AIMP2 – Aminoacyl tRNA synthase complex-interacting multifunctional protein 2 in Homo sapiens [Q13155] (entries 1 to 235 of 943)

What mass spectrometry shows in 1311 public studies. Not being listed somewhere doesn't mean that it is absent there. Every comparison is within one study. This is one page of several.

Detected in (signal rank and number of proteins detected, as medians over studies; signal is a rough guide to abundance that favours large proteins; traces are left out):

  NCI-H660 cells; rank 190 of 9500 (1 study)
  vertebra bone marrow; rank 330 of 5400 (1 study)
  pelvis bone marrow; rank 340 of 5500 (1 study)
  1321N1 cells; rank 480 of 11000 (1 study)
  HCC827 cells; rank 320 of 4500 (2 studies, 120 to 520)
  OV81.2 cells; rank 410 of 7200 (1 study)
  CHME3 cells; rank 300 of 3800 (1 study)
  prostate cancer organoids; rank 420 of 7100 (1 study)
  HMy2.C1R cells; rank 490 of 7700 (1 study)
  H441 cells; rank 490 of 7700 (2 studies, 410 to 570)
  LP-1 cells; rank 510 of 8100 (1 study)
  EGI-1 cells; rank 430 of 5800 (1 study)
  Merkel cell carcinoma xenograft tumor (Homo sapiens with Mus musculus); rank 610 of 11000 (1 study)
  OCI-Ly1 cells; rank 530 of 7900 (1 study)
  Flp-In 293 cells; rank 540 of 7700 (1 study)
  IMR-90 cells; rank 550 of 7500 (1 study)
  SCaBER cells; rank 480 of 5400 (1 study)
  HEK293 Flp-In cells; rank 620 of 8400 (1 study)
  SKM-1 cells; rank 530 of 6000 (1 study)
  OPM-2 cells; rank 620 of 8100 (1 study)
  MD55A3 cells; rank 610 of 7700 (1 study)
  QBI-293 cells; rank 590 of 7000 (1 study)
  JHOC-5 cells; rank 590 of 6900 (2 studies, 520 to 660)
  KM12 cells; rank 530 of 5500 (2 studies, 470 to 590)
  hESC-derived organoids; rank 610 of 7200 (1 study)
  Huh7 xenograft tumor (Homo sapiens with Mus musculus); rank 480 of 4400 (1 study)
  Mast97 cells; rank 680 of 8700 (1 study)
  HD-MB03 cells; rank 480 of 4300 (2 studies, 470 to 490)
  IGROV1 cells; rank 550 of 5200 (1 study)
  cultured adipocytes; rank 590 of 6000 (1 study)
  brain endothelial cells; rank 710 of 8500 (1 study)
  HEK293A cells; rank 510 of 4400 (1 study)
  kidney endothelial cells; rank 710 of 8500 (1 study)
  MAST109 cells; rank 730 of 8700 (1 study)
  KCNR cells; rank 730 of 8700 (1 study)
  cholangiocytes; rank 680 of 7500 (1 study)
  ME-1 cells; rank 620 of 5800 (1 study)
  colorectal cancer organoids; rank 650 of 6200 (3 studies, 420 to 2100)
  HEK293T cells (Homo sapiens with Severe acute respiratory syndrome coronavirus 2); rank 600 of 5200 (1 study)
  MDA-MB-415 cells; rank 530 of 4000 (1 study)
  liver endothelial cells; rank 780 of 8400 (1 study)
  SD-1 cells; rank 640 of 5700 (1 study)
  lung endothelial cells; rank 820 of 8500 (1 study)
  colon cancer cells; rank 700 of 6100 (1 study)
  LS180 cells; rank 930 of 11000 (1 study)
  293T cells (Homo sapiens with Severe acute respiratory syndrome coronavirus 2); rank 780 of 7600 (1 study)
  NT2-D1 cells; rank 620 of 4800 (1 study)
  lymphoma cell lines; rank 870 of 9100 (1 study)
  cultured breast cell line; rank 760 of 6900 (1 study)
  blood outgrowth endothelial cells; rank 840 of 8300 (1 study)
  OV231 cells; rank 780 of 7200 (1 study)
  PSN1 cells; rank 870 of 8900 (1 study)
  SET-2 cells; rank 710 of 5900 (1 study)
  neural stem cells; rank 840 of 8400 (2 studies, 660 to 1000)
  imBMEP-A cells; rank 550 of 3500 (1 study)
  KG-1 cells; rank 720 of 6000 (1 study)
  BE(2)-C cells; rank 680 of 5400 (2 studies, 650 to 710)
  ML-2 cells; rank 710 of 5800 (1 study)
  PLB-985 cells; rank 720 of 5900 (1 study)
  SW1463 cells; rank 870 of 8600 (1 study)
  OCI-AML5 cells; rank 720 of 5900 (1 study)
  cardiac endothelial cells; rank 860 of 8400 (1 study)
  HAP1 cells; rank 800 of 7000 (12 studies, middle half 750 to 940)
  HEL92.1.7 cells; rank 720 of 5800 (1 study)
  patient-derived tumoroids; rank 780 of 6600 (1 study)
  endothelial colony forming cells; rank 870 of 8300 (1 study)
  dentate gyrus; rank 670 of 4900 (1 study)
  BLM cells; rank 840 of 7700 (1 study)
  H1975 cells; rank 530 of 3000 (1 study)
  293T cells; rank 720 of 5400 (2 studies, 680 to 750)
  PL-21 cells; rank 740 of 5700 (1 study)
  MM6 cells; rank 750 of 5900 (1 study)
  iPSC-derived myoblasts; rank 740 of 5700 (1 study)
  EOL-1 cells; rank 750 of 5900 (1 study)
  trophectoderm-like cells; rank 910 of 8600 (1 study)
  A549-ACE2 cells (Homo sapiens with Severe acute respiratory syndrome-related coronavirus); rank 740 of 5700 (1 study)
  H460 cells; rank 680 of 4800 (2 studies, 600 to 760)
  Ramos cells; rank 660 of 4500 (5 studies, 500 to 910)
  U1 cells (Homo sapiens with Human immunodeficiency virus 1); rank 800 of 6400 (1 study)
  SK-MEL-147 cells; rank 890 of 8000 (1 study)
  jejunal enteroids; rank 820 of 6700 (1 study)
  HT-29 cells; rank 840 of 7100 (6 studies, 540 to 1200)
  H1299 cells; rank 850 of 7300 (3 studies, 330 to 1500)
  HL-60 cells; rank 730 of 5400 (5 studies, 610 to 1400)
  NIH:OVCAR-3 cells; rank 700 of 4900 (1 study)
  mammary epithelial and breast cancer cell lines; rank 660 of 4300 (1 study)
  AMO-1 cells; rank 630 of 3900 (2 studies)
  JSQ-3 cells; rank 580 of 3300 (1 study)
  OECM-1 cells; rank 830 of 6700 (1 study)
  A549-ACE2 cells; rank 770 of 5700 (3 studies, 560 to 1400)
  UT-7 cells; rank 780 of 5900 (1 study)
  OCI-AML2 cells; rank 680 of 4400 (2 studies, 510 to 840)
  Huh7 cells; rank 860 of 7000 (12 studies, middle half 760 to 1100)
  A549-ACE2 cells (Homo sapiens with Severe acute respiratory syndrome coronavirus 2); rank 780 of 5700 (3 studies, 560 to 1400)
  iPSC-derived endothelial cells; rank 840 of 6700 (1 study)
  Calu-3 cells (Homo sapiens with Severe acute respiratory syndrome coronavirus 2); rank 900 of 7400 (4 studies, 590 to 970)
  HEK293T cells; rank 760 of 5300 (46 studies, middle half 590 to 1000)
  OVSAHO cells; rank 740 of 5000 (1 study)
  HCC1937 cells; rank 670 of 4100 (1 study)
  SW480 cells; rank 850 of 6500 (9 studies, middle half 740 to 1300)
  A431 cells; rank 830 of 6200 (4 studies, 810 to 980)
  Kasumi-1 cells; rank 720 of 4500 (3 studies, 700 to 2100)
  HaCaT cells (Homo sapiens with Human alphaherpesvirus 1); rank 820 of 5800 (1 study)
  SCC61 cells; rank 620 of 3300 (1 study)
  BT-20 cells; rank 840 of 6000 (2 studies, 590 to 1100)
  glioblastoma cells; rank 870 of 6400 (5 studies, 750 to 1600)
  Panc-1 cells; rank 810 of 5600 (8 studies, middle half 740 to 970)
  MM.1S cells; rank 820 of 5600 (8 studies, middle half 670 to 1100)
  SW620 cells; rank 780 of 5000 (6 studies, 610 to 1600)
  LS1034 cells; rank 980 of 7900 (1 study)
  BT40 cells; rank 750 of 4600 (1 study)
  SNU-475 cells; rank 350 of 1000 (1 study)
  KG-1a cells; rank 850 of 6000 (1 study)
  LUHMES cells; rank 760 of 4700 (2 studies, 710 to 810)
  BxPC-3 cells; rank 650 of 3300 (3 studies, 650 to 1400)
  ES-2 cells; rank 780 of 4800 (1 study)
  PANC-1 and stellate cell co-culture; rank 530 of 2200 (1 study)
  MEG-01 cells; rank 960 of 7300 (2 studies, 840 to 1100)
  gastric cancer cell lines; rank 980 of 7500 (1 study)
  SIG-M5 cells; rank 860 of 5800 (1 study)
  MV4-11 cells; rank 900 of 6300 (6 studies, 500 to 1600)
  JeKo-1 cells; rank 840 of 5500 (1 study)
  A2780 cells; rank 890 of 6100 (4 studies, 680 to 920)
  Mono-Mac-6 cells; rank 880 of 6000 (1 study)
  Huh7 cells (Homo sapiens with Severe acute respiratory syndrome coronavirus 2); rank 870 of 5900 (2 studies, 740 to 1000)
  articular chondrocytes; rank 970 of 7200 (1 study)
  HCCLM3 cells; rank 870 of 5800 (1 study)
  SQ20B cells; rank 650 of 3200 (1 study)
  RT-112 cells; rank 580 of 2600 (2 studies, 530 to 620)
  Caco-2 cells; rank 770 of 4500 (7 studies, 700 to 1400)
  SK-N-BE(2)-C cells; rank 790 of 4700 (1 study)
  HUVEC; rank 910 of 6300 (6 studies, 670 to 1400)
  H1944 cells; rank 600 of 2700 (1 study)
  mobilized peripheral blood CD34+ cells; rank 1100 of 8300 (1 study)
  WM239A cells; rank 990 of 7200 (1 study)
  KM12C cells; rank 960 of 6800 (1 study)
  NB1 cells; rank 1100 of 8300 (2 studies, 830 to 1300)
  Huh7 cells (Homo sapiens with Zika virus); rank 500 of 1800 (1 study)
  MOLM-13 cells; rank 820 of 4800 (4 studies, 550 to 900)
  exocrine pancreas; rank 900 of 5800 (2 studies, 830 to 960)
  Ishikawa cells; rank 860 of 5400 (2 studies)
  HaCaT cells; rank 740 of 3900 (7 studies, 480 to 1400)
  SH-SY5Y cells; rank 1000 of 7300 (14 studies, middle half 880 to 1100)
  MDA-MB-468 cells; rank 890 of 5600 (5 studies, 590 to 940)
  SW1710 cells; rank 600 of 2500 (1 study)
  THP-1 cells (Homo sapiens with Semliki Forest virus); rank 830 of 4900 (1 study)
  KURAMOCHI cells; rank 850 of 5100 (1 study)
  H9 embryonic stem cells; rank 810 of 4600 (1 study)
  NCI-H1975 cells; rank 890 of 5500 (2 studies, 660 to 1100)
  tumor; rank 950 of 6200 (1 study)
  leukemic stem/progenitor cells; rank 1100 of 7800 (1 study)
  OVCAR-3 cells; rank 1000 of 7300 (3 studies, 660 to 1100)
  NCI-H1568 cells; rank 1000 of 7200 (1 study)
  A375 cells; rank 900 of 5600 (16 studies, middle half 750 to 1100)
  skin organoid epidermis; rank 1000 of 7100 (1 study)
  RS4;11 cells; rank 930 of 5800 (1 study)
  NUGC cells; rank 580 of 2200 (1 study)
  OCI-AML3 cells; rank 780 of 4100 (3 studies, 710 to 1500)
  epithelial cells; rank 650 of 2900 (1 study)
  Caco-2 cells (Homo sapiens with Severe acute respiratory syndrome coronavirus 2); rank 870 of 5100 (4 studies, 660 to 1700)
  skull bone marrow; rank 810 of 4300 (1 study)
  patient-derived glioblastoma cells; rank 790 of 4100 (1 study)
  DAOY cells; rank 950 of 5900 (2 studies, 760 to 1100)
  RPMI-8226 cells; rank 860 of 4900 (3 studies, 760 to 1000)
  pluripotent stem cells; rank 930 of 5600 (1 study)
  RCC4 cells; rank 980 of 6300 (1 study)
  induced pluripotent stem cells; rank 1100 of 7200 (19 studies, middle half 900 to 1300)
  A549 cells (Homo sapiens with Influenza A virus); rank 1000 of 7100 (4 studies, 790 to 1800)
  CD34+ hematopoietic stem/progenitor cells; rank 1000 of 7000 (1 study)
  22Rv1 cells; rank 880 of 5100 (9 studies, middle half 610 to 1100)
  HEL cells; rank 920 of 5500 (1 study)
  osteosarcoma cells; rank 1000 of 7100 (1 study)
  LNCaP cells; rank 880 of 5000 (8 studies, middle half 700 to 1400)
  BT12 cells; rank 600 of 2400 (1 study)
  U937 cells; rank 910 of 5400 (6 studies, 680 to 1300)
  semen; rank 530 of 1800 (1 study)
  A549 cells (Homo sapiens with Human adenovirus C serotype 5); rank 940 of 5600 (1 study)
  HSC-6 cells; rank 710 of 3200 (1 study)
  KM12SM cells; rank 1000 of 6700 (1 study)
  HepG2 cells; rank 980 of 6000 (20 studies, middle half 780 to 1600)
  OKF6/TERT1 cells; rank 810 of 4100 (1 study)
  iPSC-derived neurons; rank 1000 of 6800 (6 studies, 630 to 1600)
  osteoblasts; rank 1100 of 7100 (1 study)
  U2OS cells; rank 880 of 4800 (20 studies, middle half 620 to 1300)
  Patu-T cells; rank 660 of 2800 (1 study)
  ChiPS4 cells; rank 790 of 3900 (1 study)
  iPSC-derived cardiac cells; rank 1100 of 6800 (1 study)
  Panc 10.05 cells; rank 940 of 5500 (1 study)
  LN-229 cells; rank 690 of 2900 (1 study)
  adrenal gland; rank 1000 of 6300 (3 studies, 960 to 1100)
  HEK293 cells; rank 950 of 5500 (52 studies, middle half 820 to 1300)
  cultured cancer cells; rank 1200 of 8300 (1 study)
  BEAS-2B cells; rank 930 of 5100 (2 studies, 720 to 1100)
  jejunal mucosa; rank 1000 of 6400 (1 study)
  CaOV3 cells; rank 920 of 5000 (1 study)
  MKN cells; rank 610 of 2200 (1 study)
  C3A cells; rank 760 of 3400 (1 study)
  SiHa cells (Homo sapiens with Human papillomavirus type 16); rank 810 of 3900 (1 study)
  low-grade serous ovarian carcinoma cell lines; rank 960 of 5500 (1 study)
  1BR3-hTERT cells; rank 1100 of 7400 (1 study)
  bronchial epithelial cells (Homo sapiens with Severe acute respiratory syndrome-related coronavirus); rank 960 of 5400 (1 study)
  aortic endothelial cells; rank 1000 of 6100 (2 studies, 750 to 1300)
  iPS cells; rank 760 of 3400 (5 studies, 650 to 1000)
  PC-3 cells; rank 1000 of 5800 (10 studies, middle half 870 to 1200)
  MelJuSo cells; rank 930 of 5000 (2 studies, 780 to 1100)
  HLE-B3 cells; rank 890 of 4600 (1 study)
  bronchial epithelial cells (Homo sapiens with Severe acute respiratory syndrome coronavirus 2); rank 960 of 5400 (1 study)
  A549 cells; rank 1000 of 6300 (28 studies, middle half 730 to 1600)
  Jurkat cells; rank 980 of 5600 (19 studies, middle half 770 to 1300)
  prostate cancer cells; rank 1200 of 8400 (2 studies, 950 to 1400)
  LM3 cells; rank 960 of 5300 (1 study)
  A549 cells (Homo sapiens with Influenza B virus); rank 960 of 5300 (1 study)
  NCI-H2030 cells; rank 990 of 5600 (2 studies, 980 to 1000)
  epidermis of skin equivalent; rank 800 of 3700 (1 study)
  OVCAR-8 cells; rank 1000 of 6000 (3 studies, 580 to 1100)
  Hep3B2.1-7 cells; rank 1100 of 6600 (1 study)
  pericytes; rank 1100 of 6500 (1 study)
  SK-BR-3 cells; rank 1000 of 5600 (3 studies, 660 to 1900)
  mature monocyte-derived dendritic cells; rank 830 of 3800 (1 study)
  organotypic epidermis; rank 1100 of 6700 (1 study)
  LS174T cells; rank 930 of 4700 (2 studies, 740 to 1100)
  K562 cells; rank 1000 of 5900 (24 studies, middle half 680 to 1400)
  ERα-CALUX cells; rank 930 of 4700 (1 study)
  iPSC-derived retinal pigment epithelium; rank 1200 of 7600 (1 study)
  SK-MEL-2 cells; rank 1100 of 6600 (1 study)
  monocyte-derived mature dendritic cells; rank 850 of 3900 (1 study)
  HFFF-TERT fibroblasts; rank 1100 of 6900 (2 studies, 1000 to 1200)
  Huh1 cells; rank 1000 of 5900 (2 studies, 730 to 1400)
  RD cells; rank 1200 of 7700 (2 studies, 790 to 1600)
  Calu-3 cells; rank 1200 of 7400 (2 studies, 1100 to 1300)
  mature monocyte-derived dendritic cells (Homo sapiens with human herpesvirus 2); rank 850 of 3800 (1 study)
  Ewing sarcoma cells; rank 1200 of 7300 (1 study)
  A673 cells; rank 1100 of 5900 (2 studies, 930 to 1200)
  ACH-3P cells; rank 700 of 2600 (1 study)
  iPSC-derived midbrain progenitor cells; rank 1100 of 6700 (1 study)